# Sus scrofa XP_020921548.1 (tripeptidyl-peptidase 2 isoform X7)

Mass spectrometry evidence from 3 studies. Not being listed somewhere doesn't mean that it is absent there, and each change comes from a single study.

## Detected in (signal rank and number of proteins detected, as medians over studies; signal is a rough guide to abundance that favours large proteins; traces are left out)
- skeletal muscle (thigh): rank 830 of 1700 (1 study)
- heart: rank 840 of 1700 (1 study)
- skeletal muscle (upper arm): rank 890 of 1600 (1 study)
- muscle satellite cells: rank 1300 of 2700 (1 study)
- skeletal muscle: rank 1100 of 1800 (2 studies, 820 to 1400)